Title: TYMS, Thymidylate synthetase, Chlorocebus sabaeus

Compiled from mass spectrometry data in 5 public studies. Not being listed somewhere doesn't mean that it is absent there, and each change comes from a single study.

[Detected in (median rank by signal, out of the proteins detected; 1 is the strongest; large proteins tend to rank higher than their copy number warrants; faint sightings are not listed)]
- COS-7 cells; rank 1300 of 7900 (1 study)
- Vero E6 cells (Chlorocebus sabaeus with Severe acute respiratory syndrome coronavirus 2); rank 2000 of 4300 (4 studies, 670 to 3900)
- Vero E6 cells; rank 2300 of 5100 (2 studies, 1500 to 3200)

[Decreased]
- Vero E6 African green monkey kidney cells; SARS-CoV-2 infection (24 h) vs mock: 1.4x (n=3)